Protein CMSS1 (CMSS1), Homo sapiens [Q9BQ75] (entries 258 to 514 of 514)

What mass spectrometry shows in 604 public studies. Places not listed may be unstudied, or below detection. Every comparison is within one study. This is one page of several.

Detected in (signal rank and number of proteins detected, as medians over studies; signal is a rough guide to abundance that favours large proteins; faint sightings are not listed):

AML cells: rank 3300 of 5800 (4 studies, 2500 to 4100)
HPNE cells: rank 3000 of 4900 (1 study)
BT-549 cells: rank 3700 of 7200 (2 studies, 3500 to 3900)
mammary xenograft tumor (Homo sapiens with Mus musculus): rank 3900 of 8100 (1 study)
NCI-H929 cells: rank 4000 of 8500 (1 study)
HFF-1 cells: rank 3700 of 7200 (2 studies, 3500 to 3900)
MFM223 and MDA-MB-231 cells: rank 3600 of 6900 (1 study)
BT-20 cells: rank 3900 of 8100 (1 study)
cardiac organoids: rank 3600 of 6600 (1 study)
IGROV1 cells: rank 3200 of 5200 (1 study)
A549-ACE2 cells: rank 3200 of 5400 (2 studies, 3100 to 3400)
AC16 cells: rank 3500 of 6500 (2 studies, 3000 to 4100)
22Rv1 cells: rank 3300 of 5600 (6 studies, 1400 to 4000)
A549-hACE2 cells (Homo sapiens with Severe acute respiratory syndrome coronavirus 2): rank 3600 of 6700 (1 study)
Burkitt lymphoma tumor: rank 3100 of 4900 (1 study)
colorectal cancer organoids: rank 3500 of 6300 (2 studies, 3000 to 4000)
melanoma: rank 3800 of 7400 (2 studies, 3200 to 4400)
GP2d cells: rank 3500 of 6200 (1 study)
peripheral blood leukemia cells: rank 3300 of 5600 (3 studies, 3200 to 3600)
A549-ACE2 cells (Homo sapiens with Severe acute respiratory syndrome coronavirus 2): rank 3300 of 5400 (2 studies, 3100 to 3400)
THP-1 cells (Homo sapiens with Semliki Forest virus): rank 3100 of 4900 (1 study)
NT2-D1 cells: rank 3200 of 5000 (1 study)
JJN-3 cells: rank 4100 of 8400 (1 study)
brain endothelial cells: rank 4100 of 8500 (1 study)
SNU-423 cells: rank 3600 of 6600 (1 study)
ovarian tumor: rank 4100 of 8100 (2 studies, 3600 to 4500)
VCaP cells: rank 3600 of 6300 (2 studies, 3200 to 4000)
A549-hACE2 cells: rank 3700 of 6700 (1 study)
tumor pericytes: rank 3400 of 5600 (1 study)
A549-ACE2 cells (Homo sapiens with Severe acute respiratory syndrome-related coronavirus): rank 3400 of 5700 (1 study)
A2780 cells: rank 3900 of 7300 (3 studies, 3300 to 4000)
SK-MEL-239 cells: rank 3100 of 4700 (1 study)
H1299 cells: rank 4000 of 7500 (2 studies, 3400 to 4600)
memory T cells: rank 3400 of 5500 (1 study)
osteoblasts: rank 3900 of 7100 (1 study)
MDA-MB-468 cells: rank 3800 of 6700 (3 studies, 3200 to 4100)
cholangiocytes: rank 4000 of 7500 (1 study)
low-grade serous ovarian carcinoma cell lines: rank 3500 of 5500 (1 study)
SCaBER cells: rank 3400 of 5400 (1 study)
fibroblasts (Homo sapiens with Human betaherpesvirus 5): rank 3900 of 6900 (1 study)
Mono-Mac-6 cells: rank 3600 of 6000 (1 study)
aortic endothelial cells: rank 4400 of 8600 (1 study)
N/TERT keratinocytes: rank 3300 of 4700 (1 study)
peripheral blood AML blasts: rank 3600 of 5500 (1 study)
Hep3B2.1-7 cells: rank 3900 of 6600 (1 study)
mesangial cells: rank 4000 of 6800 (1 study)
Calu-3 cells (Homo sapiens with Severe acute respiratory syndrome coronavirus 2): rank 4200 of 7400 (3 studies, 2500 to 5000)
HMC3 cells: rank 4300 of 8100 (2 studies, 3900 to 4800)
Panc 10.05 cells: rank 3600 of 5500 (1 study)
OE33 cells: rank 3600 of 5500 (1 study)
Ewing sarcoma cells: rank 4100 of 7300 (1 study)
A549 cells (Homo sapiens with Simian adenovirus Y25 with Severe acute respiratory syndrome coronavirus 2): rank 3900 of 6400 (1 study)
stem cell-derived cerebral organoids: rank 3700 of 5600 (1 study)
fibroblasts (Homo sapiens with Murine respirovirus): rank 4200 of 7300 (1 study)
colon organoids: rank 4200 of 7500 (1 study)
iPSC-derived neuronal cells: rank 4300 of 7600 (1 study)
enteroids: rank 3900 of 6300 (1 study)
intestinal epithelial cell monolayers: rank 3700 of 5500 (1 study)
T47D cells: rank 3900 of 6200 (2 studies, 3600 to 4200)
A-498 cells: rank 4300 of 7400 (1 study)
hTERT RPE-1 cells: rank 4400 of 7800 (2 studies, 4300 to 4500)
MCF7 and T47D cells: rank 4300 of 7400 (1 study)
cancer-associated fibroblasts: rank 4000 of 6400 (1 study)
blastocyst: rank 3800 of 5800 (1 study)
colorectal tumor: rank 4500 of 8000 (2 studies, 3200 to 5900)
mesenchymal stem cells: rank 4200 of 6900 (2 studies, 3500 to 5000)
COR-L24 cells: rank 4700 of 8500 (1 study)
skin tumor: rank 4100 of 6500 (1 study)
HPAC cells: rank 4000 of 6100 (1 study)
cerebral organoids: rank 4500 of 7500 (3 studies, 3400 to 4800)
CD8+ CAR-T cells: rank 4100 of 6400 (1 study)
lung endothelial cells: rank 4800 of 8500 (1 study)
iPSC-derived neural cells: rank 4700 of 8300 (1 study)
lung: rank 5100 of 9800 (2 studies, 4900 to 5400)
LS174T cells: rank 4100 of 6000 (1 study)
EGI-1 cells: rank 4000 of 5800 (1 study)
kidney endothelial cells: rank 4900 of 8500 (1 study)
peripheral blood mononuclear cells: rank 4200 of 6300 (2 studies, 4000 to 4400)
HMy2.C1R cells: rank 4700 of 7700 (1 study)
synovial membrane: rank 4500 of 7000 (1 study)
proximal tubular epithelial cells: rank 4300 of 6400 (1 study)
cultured breast cell line: rank 4500 of 6900 (1 study)
placenta barrier model: rank 4500 of 7000 (1 study)
liver sinusoidal endothelial cells: rank 4600 of 6800 (1 study)
prostate cancer organoids: rank 4700 of 7100 (1 study)
iPSC-derived retinal pigment epithelium: rank 4900 of 7600 (1 study)
N/TERT-1 keratinocytes: rank 4700 of 6900 (1 study)
HFFF-TERT fibroblasts (Homo sapiens with Human betaherpesvirus 5): rank 5000 of 7800 (1 study)
1BR3-hTERT cells: rank 4900 of 7400 (1 study)
thoracic aorta: rank 4700 of 6800 (1 study)
articular chondrocytes: rank 4900 of 7200 (1 study)
ARPE-19 cells: rank 5300 of 8300 (1 study)
hESC-derived organoids: rank 5000 of 7200 (1 study)
liver endothelial cells: rank 5400 of 8400 (1 study)
cardiac endothelial cells: rank 5500 of 8400 (1 study)
kidney tubular epithelial cells: rank 5800 of 9200 (1 study)
blood outgrowth endothelial cells: rank 5700 of 8300 (1 study)
iPSC-derived macrophages: rank 6000 of 9100 (1 study)

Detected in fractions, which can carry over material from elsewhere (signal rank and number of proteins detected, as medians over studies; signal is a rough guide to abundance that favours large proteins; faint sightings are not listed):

HEK293 cells, polysome fractions 11-20: rank 250 of 2300 (1 study)
HEK293F cells, cytosol: rank 360 of 2900 (1 study)
HEK293 cells, Sarkosyl-soluble fraction: rank 510 of 3300 (1 study)
HEK293F cells, sucrose cushion pellet: rank 420 of 2000 (1 study)
HEK293 cells, polysome fractions 9-10: rank 560 of 2900 (1 study)
U2OS cells, microtubule-enriched residue: rank 570 of 2800 (1 study)
HEK293 cells, chromatin: rank 860 of 4500 (1 study)
U2OS cells, chromatin: rank 800 of 3600 (2 studies, 700 to 900)
MDA-MB-231 cells, nucleus: rank 930 of 4600 (1 study)
HAP1 cells, nucleus: rank 720 of 2400 (1 study)
HEK293T cells, microsomes: rank 1200 of 6400 (1 study)
IMR-90 cells, insoluble fraction: rank 1400 of 7300 (1 study)
BEAS-2B cells, nucleus: rank 980 of 3600 (1 study)
HEK293F cells, microsomes: rank 1000 of 3500 (1 study)
RPE1 cells, chromatin: rank 1300 of 4600 (1 study)

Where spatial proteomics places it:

nucleus: U2OS cells, NCI-H1975 cells, NCI-H2009 cells, HEK293 cells, SGBS preadipocytes, iNeurons, CFBE41o- cells

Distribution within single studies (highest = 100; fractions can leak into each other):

BT-20 cells 100, HCC1143 cells 91, SUM149PT cells 87, MCF7 cells 72, down to HCC1419 cells 45
HCC1599 cells 100, HCC2157 cells 80, MDA-MB-231 cells 74, MDA-MB-468 cells 71, down to MDA-MB-453 cells 43
embryonic stem cells 100, embryoid bodies 83, foreskin fibroblasts 56
ME-1 cells 100, HEL92.1.7 cells 83, PLB-985 cells 75, Kasumi-1 cells 73, down to Mono-Mac-6 cells 27
KYSE-270 cells 100, SU.86.86 cells 82, COR-L24 cells 27, TT cells 9
foreskin fibroblasts 100
induced pluripotent stem cells 100, iPSC-derived endothelial cells 14, HUVEC 11
U2OS cells 100, HEK293T cells 88, HCT116 cells 66, RPE1 cells 29
HuH-1 cells 100, SNU-182 cells 71, HLE cells 67, HuH-6 cells 60, down to SNU-387 cells 29
BLM cells 100, SK-MEL-147 cells 53, NCI-H1975 cells 48, Jurkat cells 48, down to MCF7 cells 17
MIA PaCa-2 cells 100, SW1990 cells 86, AsPC-1 cells 73, Panc 10.05 cells 46, down to PANC-1 cells 24
HuH-1 cells 100, SNU-182 cells 71, HLE cells 67, Huh-6 cells 59, down to SNU-387 cells 29
ES-2 cells 100, JHOC-5 cells 61, NIH:OVCAR-3 cells 51, SK-OV-3 cells 44, down to OVSAHO cells 27
fractions of HEK293T cells: microsomes 100, REEP5-positive ER membrane vesicles 49, whole 40

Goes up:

gemcitabine (20 nM, 24 h) vs untreated [human A375 melanoma cells]: 1.8× (n=3)
EBV infection (2 days) vs uninfected [primary B cells isolated from human peripheral blood and cultured]: 1.5× (n=3)
EBV infection (4 days) vs uninfected [primary B cells isolated from human peripheral blood and cultured]: 1.7× (n=3)
EBV infection (7 days) vs uninfected [primary B cells isolated from human peripheral blood and cultured]: 1.6× (n=3)
cysteine vs untreated [human cultured cells]: 1.7× (n=3)
invasive carcinoma vs FOXJ1-negative epithelium [laser-microdissected epithelial cells from human fallopian tube lesions and high-grade serous carcinoma]: 2.2× (n=6)
heat shock vs control [crude chromatin fraction of human HEK293 cells]: 2× (n=3)
heat shock followed by recovery vs control [crude chromatin fraction of human HEK293 cells]: 1.7× (n=3)
hypoxia (1% O2, 1 week) vs normoxia (21% O2) [human HEK293 wild-type cells]: 1.5× (n=3)
HCMV infection (72 h) vs mock, in ZAP knockout cells [human HFF-1 foreskin fibroblasts]: quantified only in KO HCMV 72h (n=4)
day 4 vs day 0 of neuronal differentiation [H9 human embryonic stem cells differentiating into induced neurons by NGN2 induction]: 1.5× (n=2)
day 6 vs day 0 of neuronal differentiation [H9 human embryonic stem cells differentiating into induced neurons by NGN2 induction]: 1.6× (n=2)
iPSC 201B7 vs parental dermal fibroblasts [human induced pluripotent stem cells 201B7 vs human dermal fibroblasts HDF1388 in culture]: 6.3× (n=3)
squamous cell carcinoma vs adenocarcinoma [early-stage non-small cell lung cancer tumours]: 1.4× (n=32)
large cell carcinoma vs adenocarcinoma [early-stage non-small cell lung cancer tumours]: 1.3× (n=22)
large cell neuroendocrine carcinoma vs adenocarcinoma [early-stage non-small cell lung cancer tumours]: 1.6× (n=10)
stimulation (anti-CD3/CD28, IL-12, IL-18, 18 h) vs IL-2 only [IL-2 expanded human MAIT cells isolated from blood and cultured]: 1.7× (n=4)
TR-57 (150 nM, 48 h) vs DMSO vehicle [human MDA-MB-231 triple-negative breast cancer cells]: 1.5× (n=11)
48 h after enzymatic dissociation vs undissociated monolayer [human induced pluripotent stem cell-derived retinal pigment epithelium monolayers]: 1.6× (n=3)
vemurafenib-resistant vs vemurafenib-sensitive parental cells [human RKO colon carcinoma cells]: 2.1× (n=7)
10 µM TBBPA vs DMSO (8 days) [in vitro differentiated human SGBS adipocytes]: 2.4× (n=4)
10 µM TCBPA vs DMSO (8 days) [in vitro differentiated human SGBS adipocytes]: 1.9× (n=4)
10 µM ALGERNON (72 h) vs untreated [human U251 glioblastoma cells]: 1.7× (n=3)

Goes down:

22Rv1 prostate cancer cells vs benign RWPE-1 cells, both in MEM [human 22Rv1 prostate cancer cells vs human RWPE-1 benign prostate epithelial cells]: 2× (n=3)
dBET6-resistant vs parental [human A1847 ovarian cancer cells]: 1.7× (n=4)
thalidomide-degrader-resistant vs parental [human A1847 ovarian cancer cells]: 1.6× (n=4)
bleomycin (60 ug/mL, 72 h) vs DMSO control [human A549 lung adenocarcinoma cells]: 1.7× (n=5)
differentiated cells vs stem cells [differentiated epithelial cells of human colon organoids grown in vitro vs stem cells of human colon organoids grown in vitro]: 1.9× (n=3)
14 days of differentiation (PBS) vs undifferentiated [human neural stem cells differentiated in culture for 14 days vs human neural stem cells in culture]: 2.1× (n=3)
YRDC knockdown vs control knockdown, both in high threonine medium [human GSC456 glioblastoma stem cells]: 1.8× (n=4)
chronic heat stress 39 °C for 4 days vs 37 °C, wild type [human HEK293T cells]: 1.7× (n=3)
chronic heat stress 39 °C for 4 days vs 37 °C, Hsp90α knockout [human HEK293T cells]: 1.9× (n=3)
chronic heat stress 39 °C for 4 days vs 37 °C, Hsp90β knockout [human HEK293T cells]: 1.7× (n=3)
cysteine-free medium vs complete medium (24 h) [human HEK293T cells]: 1.6× (n=4)
sodium butyrate (0.5 mM, 5 days) vs undifferentiated [human HL-60 clone 15 cells]: 1.7× (n=4)
sodium butyrate plus IL-5 (5 days) vs undifferentiated [human HL-60 clone 15 cells]: 1.7× (n=4)
day 7 vs day 0 of differentiation [human imBMEP-A immortalized bone marrow erythroid progenitor cells]: 4.6× (n=8)
replicative senescent vs proliferative [NP-40-insoluble fraction of human IMR90 lung fibroblasts]: 1.9× (n=4)
replicative senescent vs proliferative, both ATP-supplemented [NP-40-insoluble fraction of human IMR90 lung fibroblasts]: 1.5× (n=4)
replicative senescent vs proliferative [total lysate of human IMR90 lung fibroblasts]: 1.6× (n=4)
Inflachromene (5 days) vs untreated [proliferative early-passage human IMR90 lung fibroblasts]: 1.6× (n=3)
serum starvation (0.01% FBS, 1 day) vs complete medium [proliferative early-passage human IMR90 lung fibroblasts]: 1.9× (n=3)
induced hepatocytes vs iPSCs, both control [induced hepatocytes differentiated from human iPSCs in culture vs human induced pluripotent stem cells]: 2.1× (n=5)
Ngn2-induced neurons (18 days) vs hiPSCs [human hiPSC-derived Ngn2-induced neurons vs human hiPSCs]: 2.5× (n=2)
day 8 vs day 0 of neuronal differentiation [H9 human embryonic stem cells differentiating into induced neurons by NGN2 induction]: 1.5× (n=2)
day 10 vs day 0 of neuronal differentiation [H9 human embryonic stem cells differentiating into induced neurons by NGN2 induction]: 1.8× (n=2)
Torin vs untreated, in quintuple ER-phagy receptor knockout [day-12 induced neurons derived from human H9 embryonic stem cells]: 1.4× (n=3)
day 7 of neuronal induction vs undifferentiated iPSCs [human iPSC-derived cells carrying doxycycline-inducible NGN2, cultured feeder-free]: 1.6× (n=3)
day 14 of neuronal induction vs undifferentiated iPSCs [human iPSC-derived cells carrying doxycycline-inducible NGN2, cultured feeder-free]: 1.7× (n=3)
day 60 vs day 5 of maturation, wild type [human iPSC-derived cardiomyocytes]: 3.2× (n=3)
day 60 vs day 5 of maturation, cTnC D65A mutant [human iPSC-derived cardiomyocytes]: 2.6× (n=3)
iPSC-derived endothelial cells (day 21) vs undifferentiated iPSCs [human iPSC-derived endothelial cells vs human induced pluripotent stem cells]: 7× (n=3)
day 17 of differentiation vs day 0 [human induced pluripotent stem cells differentiated into keratinocytes in culture]: 4.3× (n=5)
day 10 of neuronal differentiation vs undifferentiated iPSCs [human KOLF2.1J iPSCs differentiated into neurons in culture]: 1.7× (n=5)
day 14 of neuronal differentiation vs undifferentiated iPSCs [human KOLF2.1J iPSCs differentiated into neurons in culture]: 2.1× (n=5)
day 21 of neuronal differentiation vs undifferentiated iPSCs [human KOLF2.1J iPSCs differentiated into neurons in culture]: 2.5× (n=5)
day 28 of neuronal differentiation vs undifferentiated iPSCs [human KOLF2.1J iPSCs differentiated into neurons in culture]: 2.5× (n=5)
day 4 of differentiation vs day 0 iPSCs [human Ff-I01 iPSCs differentiated into hepatocyte-like cells in 2D culture]: 1.5× (n=2)
day 7 of differentiation vs day 0 iPSCs [human Ff-I01 iPSCs differentiated into hepatocyte-like cells in 2D culture]: 1.6× (n=3)
day 9 of differentiation vs day 0 iPSCs [human Ff-I01 iPSCs differentiated into hepatocyte-like cells in 2D culture]: 2× (n=3)
day 11 of differentiation vs day 0 iPSCs [human Ff-I01 iPSCs differentiated into hepatocyte-like cells in 2D culture]: 2.1× (n=3); this study has 3 more such comparisons
PMA vs untreated, in SNORD91A-inactivated cells [human K562 cells with SNORD91A gene inactivated]: 1.6× (n=4)
LNCaP prostate cancer cells vs benign RWPE-1 cells, both in MEM [human LNCaP prostate cancer cells vs human RWPE-1 benign prostate epithelial cells]: 2.2× (n=3)
10 nM R1881 vs ethanol vehicle [human LNCaP cells grown in charcoal-stripped serum medium]: 2.9× (n=3)
day 15 of differentiation vs day 0, wild type [human LUHMES cells differentiated towards neurons in culture]: 4.3× (n=3)
TGF-β1 (10 days) vs untreated [human MCF10A cells]: 1.8× (n=2)
co-culture with neural progenitor cells vs spheroids alone [human MCF-7 breast cancer cells FACS-sorted from 3D spheroids]: 1.6× (n=4)
long-term estrogen-deprived (LTED) cells in their own estrogen-free medium vs parental cells in normal medium [human MCF7 breast cancer cells]: 1.6× (n=3)
long-term estrogen deprivation vs parental regular medium [human MCF7 breast cancer cells]: 1.6× (n=3)
palbociclib (7 days) vs DMSO, in serum-containing medium [human MDA-MB-231 breast cancer cells]: 3.4× (n=2)
palbociclib (7 days) vs DMSO, serum-free medium for the last 24 h [human MDA-MB-231 breast cancer cells]: 2.5× (n=3)
IGF1 supplementation vs none, day 9 of differentiation [primary human myotubes differentiated in culture from skeletal muscle myoblasts in serum-free medium]: 3.2× (n=4)
day 10 vs day 1 of differentiation, with IGF1 [primary human myotubes differentiated in culture from skeletal muscle myoblasts in serum-free medium]: 4.3× (n=4)
RMC-7977 (168 h) vs DMSO [human PANC-1 pancreatic cancer cells]: 1.7× (n=3)
5 uM brequinar (24 h) vs DMSO [human PaTu-8902 pancreatic cancer cells]: 1.9× (n=3)
5 uM brequinar (24 h) vs DMSO [human PaTu-8988T pancreatic cancer cells]: 1.8× (n=3)
PC3 prostate cancer cells vs benign RWPE-1 cells, both in MEM [human PC3 prostate cancer cells vs human RWPE-1 benign prostate epithelial cells]: 1.9× (n=3)
day 3 vs day 0 of neuronal induction, 2D culture [human ReNcell neural stem cells differentiated into neurons]: 2.5× (n=2)
day 8 vs day 0 of neuronal induction, 2D culture [human ReNcell neural stem cells differentiated into neurons]: 3.4× (n=2)
day 18 vs day 0 of neuronal induction, 2D culture [human ReNcell neural stem cells differentiated into neurons]: 2.8× (n=2)
day 3 vs day 0 of neuronal induction, 3D culture [human ReNcell neural stem cells differentiated into neurons]: 2.2× (n=2); this study has 2 more such comparisons
6 h recovery vs no recovery after 1.75 mM formaldehyde, wild type [DNA-cross-linked proteins purified (PxP) from human RPE1 cells]: quantified only in WT 0 h (n=3)
differentiated vs undifferentiated, wild type [human SH-SY5Y neuroblastoma cells]: 1.5× (n=3)
FT671 vs DMSO, undifferentiated [human SH-SY5Y neuroblastoma cells]: 3.6× (n=3)
differentiation for 10 days vs undifferentiated, wild type [human SH-SY5Y neuroblastoma cells]: 1.8× (n=3)
hypoxia vs normoxia, both at pH 7.4 [human SW1222 colorectal cancer cells]: 1.8× (n=3)
PMA-differentiated M0 macrophages vs undifferentiated THP-1 monocytes [PMA-differentiated human THP-1 macrophages vs human THP-1 cells]: 2.8× (n=3)
1 nM R1881 for 28 h vs DMSO [human VCaP prostate cancer cells after 2 days in hormone-deprived medium]: 1.7× (n=3)
aging vs control [human WI-38 fibroblast cells]: 2.7×

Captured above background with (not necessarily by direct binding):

3xFLAG-AMBRA1 pull-down vs 3xFLAG alone, both with pevonedistat [anti-FLAG pull-downs from human CHLA-06 atypical teratoid rhabdoid tumor cells]: 2.1× (n=5)
TCL1A antibody pull-down vs IgG isotype control [immunoprecipitates from human chronic lymphocytic leukemia cells vs immunoprecipitates from human B-cell lysates]: quantified only in CLL TCL1A IP (n=3)
DHX15 pull-down vs control IgG [immunoprecipitates from cultured human cells carrying a control Renilla sgRNA]: 2.1× (n=3)
Sid bait pull-down vs resin without bait, untreated cells [Sid-bait resin pull-downs from human cultured cells]: quantified only in untreated, Sid (n=3)
BirA*-ARGLU1 pull-down vs BirA* alone, both vehicle-treated [BioID streptavidin pull-downs of BirA*-ARGLU1 from human Flp-In T-REx 293 cells vs streptavidin pull-downs of BirA* control from human Flp-In T-REx 293 cells]: quantified only in ARGLU1 vehicle (n=2)
BirA*-ALKBH5 pull-down vs BirA* alone [streptavidin BioID pull-downs from human HEK293 T-REx Flp-In cells]: quantified only in ALKBH5 bait (n=3)
RPS3A-GFP pull-down vs untagged control [anti-GFP pull-downs from human HCT116 cells]: 8.7× (n=3)
MafB-transfected anti-MafB pull-down vs control pull-down [anti-MafB immunoprecipitates from human HEK-293 cells]: quantified only in MafB (n=3)
P44L HA-N-MYC pull-down vs control pull-down [anti-HA pull-downs from human HEK293 cells]: 2.4× (n=2)
wild-type GATAD1 pull-down vs non-induced control [anti-FLAG pull-downs from human Flp-In T-REx HEK-293 cells expressing BirA-FLAG-GATAD1]: 2.1× (n=3)
GATAD1 S102P pull-down vs non-induced control [anti-FLAG pull-downs from human Flp-In T-REx HEK-293 cells expressing BirA-FLAG-GATAD1]: 2.7× (n=3)
AMP-Rlig1 pull-down vs bead control, unstressed cells [pull-downs with recombinant AMP-Rlig1 from lysates of human HEK293 Rlig1-knockout cells vs pull-downs with beads alone from lysates of human HEK293 Rlig1-knockout cells]: 11× (n=3)
K57A-Rlig1 pull-down vs bead control, unstressed cells [pull-downs with recombinant K57A-Rlig1 from lysates of human HEK293 Rlig1-knockout cells vs pull-downs with beads alone from lysates of human HEK293 Rlig1-knockout cells]: 5.6× (n=3)
AMP-Rlig1 pull-down vs bead control, menadione-treated cells [pull-downs with recombinant AMP-Rlig1 from lysates of human HEK293 Rlig1-knockout cells vs pull-downs with beads alone from lysates of human HEK293 Rlig1-knockout cells]: 11× (n=3)
K57A-Rlig1 pull-down vs bead control, menadione-treated cells [pull-downs with recombinant K57A-Rlig1 from lysates of human HEK293 Rlig1-knockout cells vs pull-downs with beads alone from lysates of human HEK293 Rlig1-knockout cells]: 3.5× (n=3)
BmTyr with Cu labeling vs untransfected [human HEK293T cells, nucleus proximity-labeling samples]: quantified only in BmTyr Cu (n=3)
organic solvent extraction of cross-linked nucleic acid-protein complexes vs total cell lysate [human 293T cells]: 6.2× (n=3)
CEP70 CC1-2 fragment pull-down vs RAF1 control pull-down [anti-FLAG pull-downs from human HEK293T cells transfected with N-terminal Strep-Flag-tagged constructs]: 7× (n=6)
FLAG-SpCas9 wild type pull-down vs FLAG empty vector [anti-FLAG pull-downs from human HEK293T cells]: quantified only in Cas9 WT (n=3)
Flag-YTHDC1 pull-down vs empty vector pull-down [anti-FLAG pull-downs from human HEK293T cells]: 6.5× (n=3)
MYB ChIP vs IgG ChIP, both DMSO-treated [ChIP pull-downs of crosslinked chromatin from human Jurkat cells]: 5.5× (n=4)
MYB ChIP vs IgG ChIP, both dTAG-treated [ChIP pull-downs of crosslinked chromatin from human Jurkat cells]: 4.5× (n=4)
anti-GFI1 pull-down vs IgG control [anti-GFI1 or IgG pull-downs from human THP-1 cells]: quantified only in THP-1 GFI1 (n=3)
EdU-labelled nascent chromatin capture vs no-EdU control [EdU-labelled nascent chromatin captured by iPOC from human U2OS cells]: 2.5× (n=6)

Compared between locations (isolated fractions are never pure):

embryonal carcinoma cells vs foreskin fibroblasts [Homo sapiens]: quantified only in Fibroblasts (n=3)
late vs early endosomes, infected without amphotericin B [Homo sapiens A549 cells]: 1.9× lower (n=3)
cancer-associated fibroblasts vs cancer cell lines [Homo sapiens]: 2.3× lower (n=3)
nucleus vs cytosol, resting cells [Homo sapiens CD4+ T cells]: 3× higher (n=3)
embryonic stem cells vs foreskin fibroblasts [Homo sapiens]: quantified only in Fibroblasts (n=3)
fibroblasts vs iPSCs [Homo sapiens]: 1.4× lower (n=3)
foreskin fibroblasts vs H9 embryonic stem cells [Homo sapiens]: 1.8× lower (n=3)
foreskin fibroblasts vs HS980 embryonic stem cells [Homo sapiens]: 1.6× lower (n=3)
nuclear vs cytoplasmic fraction, mock-infected [Homo sapiens foreskin fibroblasts]: quantified only in Nucleus mock (n=3)
nuclear fraction vs cytoplasmic fraction [Homo sapiens HEK293F cells]: 2× higher (n=4)
microsomes vs cell lysate [human HEK293T cells expressing cleavable epitope-tagged REEP5]: 2.2× higher (n=3)
microsomes vs cell lysate [human HEK293T cells expressing cleavable epitope-tagged SEC61b]: 1.4× higher (n=3)
HUVECs vs iPSCs [Homo sapiens]: 9.5× lower (n=3)
hiPS cells vs HEK293 cells, both carrying inducible KRAB-dCas9 [Homo sapiens]: 5.1× lower (n=3)
nucleus vs whole cell input [human neural stem cells]: 1.6× higher (n=4)
nucleus vs cytosol [human neural stem cells]: 1.8× higher (n=4)